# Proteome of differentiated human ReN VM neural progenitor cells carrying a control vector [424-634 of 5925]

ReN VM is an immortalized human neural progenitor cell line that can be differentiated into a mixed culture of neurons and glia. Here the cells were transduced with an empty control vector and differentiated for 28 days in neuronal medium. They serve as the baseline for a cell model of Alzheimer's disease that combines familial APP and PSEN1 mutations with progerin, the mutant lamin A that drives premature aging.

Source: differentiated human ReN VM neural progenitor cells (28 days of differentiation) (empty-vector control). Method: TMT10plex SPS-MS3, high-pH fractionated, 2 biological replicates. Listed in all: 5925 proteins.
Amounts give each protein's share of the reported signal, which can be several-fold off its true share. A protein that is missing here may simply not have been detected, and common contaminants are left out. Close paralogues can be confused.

| rank | gene name | name | share (%) |
| --- | --- | --- | --- |
| 424 | SAE1 | SUMO-activating enzyme subunit 1 | 0.047 |
| 425 | NAP1L4 | Nucleosome assembly protein 1-like 4 | 0.046 |
| 426 | RPL12 | Large ribosomal subunit protein uL11 | 0.046 |
| 427 | RPS17 | Small ribosomal subunit protein eS17 | 0.046 |
| 428 | UBE2N | Ubiquitin-conjugating enzyme E2 N | 0.046 |
| 429 | XPNPEP1 | Xaa-Pro aminopeptidase 1 | 0.046 |
| 430 | ACOX1 | Peroxisomal acyl-coenzyme A oxidase 1 | 0.046 |
| 431 | DPP3 | Dipeptidyl peptidase 3 | 0.046 |
| 432 | SEPTIN9 | Septin-9 | 0.046 |
| 433 | RPS28 | Small ribosomal subunit protein eS28 | 0.046 |
| 434 | SCP2 | Sterol carrier protein 2 | 0.046 |
| 435 | UBE2L3 | Ubiquitin-conjugating enzyme E2 L3 | 0.045 |
| 436 | COPA | Coatomer subunit alpha | 0.045 |
| 437 | EGFR | Epidermal growth factor receptor | 0.045 |
| 438 | COX5B | Cytochrome c oxidase subunit 5B, mitochondrial | 0.045 |
| 439 | RAB1A | Ras-related protein Rab-1A | 0.045 |
| 440 | RPL32 | Large ribosomal subunit protein eL32 | 0.045 |
| 441 | SUB1 | Activated RNA polymerase II transcriptional coactivator p15 | 0.045 |
| 442 | SLC16A1 | Monocarboxylate transporter 1 | 0.045 |
| 443 | NDUFA4 | Cytochrome c oxidase subunit NDUFA4 | 0.045 |
| 444 | TMED9 | Transmembrane emp24 domain-containing protein 9 | 0.045 |
| 445 | PSME2 | Proteasome activator complex subunit 2 | 0.045 |
| 446 | PSMD3 | 26S proteasome non-ATPase regulatory subunit 3 | 0.045 |
| 447 | ACTN1 | Alpha-actinin-1 | 0.045 |
| 448 | QARS1 | Glutamine--tRNA ligase | 0.045 |
| 449 | MRC2 | C-type mannose receptor 2 | 0.045 |
| 450 | ATP5MG | ATP synthase F(0) complex subunit g, mitochondrial | 0.044 |
| 451 | NAPA | Alpha-soluble NSF attachment protein | 0.044 |
| 452 | ALDH18A1 | Delta-1-pyrroline-5-carboxylate synthase | 0.044 |
| 453 | RPA3 | Replication protein A 14 kDa subunit | 0.044 |
| 454 | RPL26 | Large ribosomal subunit protein uL24 | 0.044 |
| 455 | PFAS | Phosphoribosylformylglycinamidine synthase | 0.044 |
| 456 | HEXB | Beta-hexosaminidase subunit beta | 0.044 |
| 457 | CHCHD3 | MICOS complex subunit MIC19 | 0.044 |
| 458 | SUCLA2 | Succinate--CoA ligase [ADP-forming] subunit beta, mitochondrial | 0.044 |
| 459 | RAB2A | Ras-related protein Rab-2A | 0.044 |
| 460 | GLUL | Glutamine synthetase | 0.043 |
| 461 | NDUFV2 | NADH dehydrogenase [ubiquinone] flavoprotein 2, mitochondrial | 0.043 |
| 462 | RTN4 | Reticulon-4 | 0.043 |
| 463 | MMUT | Methylmalonyl-CoA mutase, mitochondrial | 0.043 |
| 464 | ADK | Adenosine kinase | 0.043 |
| 465 | UQCRFS1 | Cytochrome b-c1 complex subunit Rieske, mitochondrial | 0.043 |
| 466 | FUBP1 | Far upstream element-binding protein 1 | 0.043 |
| 467 | KDELR1 | ER lumen protein-retaining receptor 1 | 0.043 |
| 468 | CBR1 | Carbonyl reductase [NADPH] 1 | 0.043 |
| 469 | APRT | Adenine phosphoribosyltransferase | 0.043 |
| 470 | IPO9 | Importin-9 | 0.042 |
| 471 | SLC25A4 | ADP/ATP translocase 1 | 0.042 |
| 472 | RAB10 | Ras-related protein Rab-10 | 0.042 |
| 473 | PARP1 | Poly [ADP-ribose] polymerase 1 | 0.042 |
| 474 | PGM3 | Phosphoacetylglucosamine mutase | 0.042 |
| 475 | RANBP2 | E3 SUMO-protein ligase RanBP2 | 0.042 |
| 476 | STRAP | Serine-threonine kinase receptor-associated protein | 0.042 |
| 477 | ARF5 | ADP-ribosylation factor 5 | 0.042 |
| 478 | HINT2 | Adenosine 5'-monophosphoramidase HINT2 | 0.042 |
| 479 | MARS1 | Methionine--tRNA ligase, cytoplasmic | 0.042 |
| 480 | ATP5IF1 | ATPase inhibitor, mitochondrial | 0.042 |
| 481 | UQCRC1 | Cytochrome b-c1 complex subunit 1, mitochondrial | 0.042 |
| 482 | MTCH2 | Mitochondrial carrier homolog 2 | 0.042 |
| 483 | PITPNA | Phosphatidylinositol transfer protein alpha isoform | 0.042 |
| 484 | PFKL | ATP-dependent 6-phosphofructokinase, liver type | 0.042 |
| 485 | PTPN11 | Tyrosine-protein phosphatase non-receptor type 11 | 0.042 |
| 486 | PTPRZ1 | Receptor-type tyrosine-protein phosphatase zeta | 0.041 |
| 487 | NDUFS4 | NADH dehydrogenase [ubiquinone] iron-sulfur protein 4, mitochondrial | 0.041 |
| 488 | GNB2 | Guanine nucleotide-binding protein G(I)/G(S)/G(T) subunit beta-2 | 0.041 |
| 489 | HNRNPR | Heterogeneous nuclear ribonucleoprotein R | 0.041 |
| 490 | PSMD13 | 26S proteasome non-ATPase regulatory subunit 13 | 0.041 |
| 491 | RAB14 | Ras-related protein Rab-14 | 0.041 |
| 492 | EIF3L | Eukaryotic translation initiation factor 3 subunit L | 0.041 |
| 493 | GATD3B | Glutamine amidotransferase-like class 1 domain-containing protein 3B, mitochondrial | 0.041 |
| 494 | PPP2CA | Serine/threonine-protein phosphatase 2A catalytic subunit alpha isoform | 0.041 |
| 495 | PSME1 | Proteasome activator complex subunit 1 | 0.041 |
| 496 | ANK2 | Ankyrin-2 | 0.041 |
| 497 | NADK2 | NAD kinase 2, mitochondrial | 0.041 |
| 498 | GLRX3 | Glutaredoxin-3 | 0.041 |
| 499 | RAB18 | Ras-related protein Rab-18 | 0.041 |
| 500 | RPSA | Small ribosomal subunit protein uS2 | 0.041 |
| 501 | ERP44 | Endoplasmic reticulum resident protein 44 | 0.04 |
| 502 | ERLIN2 | Erlin-2 | 0.04 |
| 503 | DPYSL4 | Dihydropyrimidinase-related protein 4 | 0.04 |
| 504 | TBCB | Tubulin-folding cofactor B | 0.04 |
| 505 | OXCT1 | Succinyl-CoA:3-ketoacid coenzyme A transferase 1, mitochondrial | 0.04 |
| 506 | MCCC2 | Methylcrotonoyl-CoA carboxylase beta chain, mitochondrial | 0.04 |
| 507 | BZW1 | eIF5-mimic protein 2 | 0.04 |
| 508 | PPT1 | Palmitoyl-protein thioesterase 1 | 0.04 |
| 509 | MYDGF | Myeloid-derived growth factor | 0.04 |
| 510 | ATP5PO | ATP synthase peripheral stalk subunit OSCP, mitochondrial | 0.04 |
| 511 | PRPF8 | Pre-mRNA-processing-splicing factor 8 | 0.04 |
| 512 | NDUFV1 | NADH dehydrogenase [ubiquinone] flavoprotein 1, mitochondrial | 0.04 |
| 513 | PSMD12 | 26S proteasome non-ATPase regulatory subunit 12 | 0.04 |
| 514 | SUMO3 | Small ubiquitin-related modifier 3 | 0.04 |
| 515 | KLC1 | Kinesin light chain 1 | 0.04 |
| 516 | NSDHL | Sterol-4-alpha-carboxylate 3-dehydrogenase, decarboxylating | 0.04 |
| 517 | STOML2 | Stomatin-like protein 2, mitochondrial | 0.039 |
| 518 | PAFAH1B3 | Platelet-activating factor acetylhydrolase IB subunit alpha1 | 0.039 |
| 519 | VPS35 | Vacuolar protein sorting-associated protein 35 | 0.039 |
| 520 | TSPO | Translocator protein | 0.039 |
| 521 | ACTR3 | Actin-related protein 3 | 0.039 |
| 522 | PDCD6IP | Programmed cell death 6-interacting protein | 0.039 |
| 523 | ANXA2 | Annexin A2 | 0.039 |
| 524 | SNRPA | U1 small nuclear ribonucleoprotein A | 0.039 |
| 525 | TBCA | Tubulin-specific chaperone A | 0.039 |
| 526 | ATP1A1 | Sodium/potassium-transporting ATPase subunit alpha-1 | 0.039 |
| 527 | ATP13A1 | Endoplasmic reticulum transmembrane helix translocase | 0.039 |
| 528 | GNAS | Guanine nucleotide-binding protein G(s) subunit alpha isoforms XLas | 0.039 |
| 529 | RPL14 | Large ribosomal subunit protein eL14 | 0.039 |
| 530 | DCTN2 | Dynactin subunit 2 | 0.039 |
| 531 | SRSF2 | Serine/arginine-rich splicing factor 2 | 0.039 |
| 532 | PPP2CB | Serine/threonine-protein phosphatase 2A catalytic subunit beta isoform | 0.039 |
| 533 | NDUFA10 | NADH dehydrogenase [ubiquinone] 1 alpha subcomplex subunit 10, mitochondrial | 0.039 |
| 534 | LAMA4 | Laminin subunit alpha-4 | 0.038 |
| 535 | BOLA2 | BolA-like protein 2 | 0.038 |
| 536 | RPL24 | Large ribosomal subunit protein eL24 | 0.038 |
| 537 | ALDH4A1 | Delta-1-pyrroline-5-carboxylate dehydrogenase, mitochondrial | 0.038 |
| 538 | SUPT16H | FACT complex subunit SPT16 | 0.038 |
| 539 | EEF1B2 | Elongation factor 1-beta | 0.038 |
| 540 | TOMM70 | Mitochondrial import receptor subunit TOM70 | 0.038 |
| 541 | IMPDH2 | Inosine-5'-monophosphate dehydrogenase 2 | 0.038 |
| 542 | TAGLN2 | Transgelin-2 | 0.038 |
| 543 | ATP6V1A | V-type proton ATPase catalytic subunit A | 0.038 |
| 544 | PUF60 | Poly(U)-binding-splicing factor PUF60 | 0.038 |
| 545 | RDH11 | Retinol dehydrogenase 11 | 0.038 |
| 546 | MYL6 | Myosin light polypeptide 6 | 0.038 |
| 547 | RPL36AL | Ribosomal protein eL42-like | 0.038 |
| 548 | TECR | Very-long-chain enoyl-CoA reductase | 0.038 |
| 549 | PLPP3 | Phospholipid phosphatase 3 | 0.038 |
| 550 | ALDOC | Fructose-bisphosphate aldolase C | 0.037 |
| 551 | UGDH | UDP-glucose 6-dehydrogenase | 0.037 |
| 552 | DCLK1 | Serine/threonine-protein kinase DCLK1 | 0.037 |
| 553 | LRRC59 | Leucine-rich repeat-containing protein 59 | 0.037 |
| 554 | RPL29 | Large ribosomal subunit protein eL29 | 0.037 |
| 555 | USO1 | General vesicular transport factor p115 | 0.037 |
| 556 | FERMT2 | Fermitin family homolog 2 | 0.037 |
| 557 | RPL10 | Large ribosomal subunit protein uL16 | 0.037 |
| 558 | CALD1 | Caldesmon | 0.037 |
| 559 | BCAN | Brevican core protein | 0.037 |
| 560 | RNH1 | Ribonuclease inhibitor | 0.037 |
| 561 | RPL15 | Large ribosomal subunit protein eL15 | 0.037 |
| 562 | DHCR7 | 7-dehydrocholesterol reductase | 0.037 |
| 563 | POR | NADPH--cytochrome P450 reductase | 0.037 |
| 564 | YES1 | Tyrosine-protein kinase Yes | 0.037 |
| 565 | ERP29 | Endoplasmic reticulum resident protein 29 | 0.037 |
| 566 | RAP1B | Ras-related protein Rap-1b | 0.036 |
| 567 | YBX1 | Y-box-binding protein 1 | 0.036 |
| 568 | PCNA | Proliferating cell nuclear antigen | 0.036 |
| 569 | CPT2 | Carnitine O-palmitoyltransferase 2, mitochondrial | 0.036 |
| 570 | TMEM205 | Transmembrane protein 205 | 0.036 |
| 571 | ACAT2 | Acetyl-CoA acetyltransferase, cytosolic | 0.036 |
| 572 | OPA1 | Dynamin-like GTPase OPA1, mitochondrial | 0.036 |
| 573 | CHD4 | Chromodomain-helicase-DNA-binding protein 4 | 0.036 |
| 574 | MAPK1 | Mitogen-activated protein kinase 1 | 0.036 |
| 575 | AQP4 | Aquaporin-4 | 0.036 |
| 576 | ACADM | Medium-chain specific acyl-CoA dehydrogenase, mitochondrial | 0.036 |
| 577 | RPS19 | Small ribosomal subunit protein eS19 | 0.036 |
| 578 | SLC7A5 | Large neutral amino acids transporter small subunit 1 | 0.036 |
| 579 | HNRNPH1 | Heterogeneous nuclear ribonucleoprotein H | 0.036 |
| 580 | LGALS3BP | Galectin-3-binding protein | 0.036 |
| 581 | AQP1 | Aquaporin-1 | 0.036 |
| 582 | SYNM | Synemin | 0.036 |
| 583 | UGP2 | UTP--glucose-1-phosphate uridylyltransferase | 0.036 |
| 584 | SDHA | Succinate dehydrogenase [ubiquinone] flavoprotein subunit, mitochondrial | 0.036 |
| 585 | CLTA | Clathrin light chain A | 0.035 |
| 586 | SMARCC2 | SWI/SNF complex subunit SMARCC2 | 0.035 |
| 587 | MRPL12 | Large ribosomal subunit protein bL12m | 0.035 |
| 588 | LRRC47 | Leucine-rich repeat-containing protein 47 | 0.035 |
| 589 | PSMD6 | 26S proteasome non-ATPase regulatory subunit 6 | 0.035 |
| 590 | RCN2 | Reticulocalbin-2 | 0.035 |
| 591 | DDAH2 | Putative hydrolase DDAH2 | 0.035 |
| 592 | SCD5 | Stearoyl-CoA desaturase 5 | 0.035 |
| 593 | DDX17 | Probable ATP-dependent RNA helicase DDX17 | 0.035 |
| 594 | CARS1 | Cysteine--tRNA ligase, cytoplasmic | 0.035 |
| 595 | RCC2 | Protein RCC2 | 0.035 |
| 596 | ACAA2 | 3-ketoacyl-CoA thiolase, mitochondrial | 0.035 |
| 597 | UBE2D3 | Ubiquitin-conjugating enzyme E2 D3 | 0.035 |
| 598 | SRSF3 | Serine/arginine-rich splicing factor 3 | 0.035 |
| 599 | RBP1 | Retinol-binding protein 1 | 0.035 |
| 600 | ACADVL | Very long-chain specific acyl-CoA dehydrogenase, mitochondrial | 0.035 |
| 601 | PCBP2 | Poly(rC)-binding protein 2 | 0.035 |
| 602 | RPL9 | Large ribosomal subunit protein uL6 | 0.035 |
| 603 | TFAM | Transcription factor A, mitochondrial | 0.035 |
| 604 | GSTO1 | Glutathione S-transferase omega-1 | 0.035 |
| 605 | DNM2 | Dynamin-2 | 0.034 |
| 606 | PRPS1 | Ribose-phosphate pyrophosphokinase 1 | 0.034 |
| 607 | RPS23 | Small ribosomal subunit protein uS12 | 0.034 |
| 608 | ETFB | Electron transfer flavoprotein subunit beta | 0.034 |
| 609 | AKR1B1 | Aldo-keto reductase family 1 member B1 | 0.034 |
| 610 | LSS | Lanosterol synthase | 0.034 |
| 611 | COPG1 | Coatomer subunit gamma-1 | 0.034 |
| 612 | RPS12 | Small ribosomal subunit protein eS12 | 0.034 |
| 613 | SNX5 | Sorting nexin-5 | 0.034 |
| 614 | GNG5 | Guanine nucleotide-binding protein G(I)/G(S)/G(O) subunit gamma-5 | 0.034 |
| 615 | CUL3 | Cullin-3 | 0.034 |
| 616 | RAN | GTP-binding nuclear protein Ran | 0.034 |
| 617 | PAFAH1B1 | Platelet-activating factor acetylhydrolase IB subunit beta | 0.033 |
| 618 | SEC31A | Protein transport protein Sec31A | 0.033 |
| 619 | IARS2 | Isoleucine--tRNA ligase, mitochondrial | 0.033 |
| 620 | ASNS | Asparagine synthetase [glutamine-hydrolyzing] | 0.033 |
| 621 | CLU | Clusterin | 0.033 |
| 622 | ARL8B | ADP-ribosylation factor-like protein 8B | 0.033 |
| 623 | SLC25A1 | Tricarboxylate transport protein, mitochondrial | 0.033 |
| 624 | PDHB | Pyruvate dehydrogenase E1 component subunit beta, mitochondrial | 0.033 |
| 625 | HDLBP | Vigilin | 0.033 |
| 626 | HSDL2 | Hydroxysteroid dehydrogenase-like protein 2 | 0.033 |
| 627 | SFXN5 | Sideroflexin-5 | 0.033 |
| 628 | GMPS | GMP synthase [glutamine-hydrolyzing] | 0.033 |
| 629 | EIF3B | Eukaryotic translation initiation factor 3 subunit B | 0.033 |
| 630 | LSM2 | U6 snRNA-associated Sm-like protein LSm2 | 0.033 |
| 631 | PCK2 | Phosphoenolpyruvate carboxykinase [GTP], mitochondrial | 0.033 |
| 632 | CAPZA1 | F-actin-capping protein subunit alpha-1 | 0.033 |
| 633 | ARHGDIA | Rho GDP-dissociation inhibitor 1 | 0.033 |
| 634 | APMAP | Adipocyte plasma membrane-associated protein | 0.033 |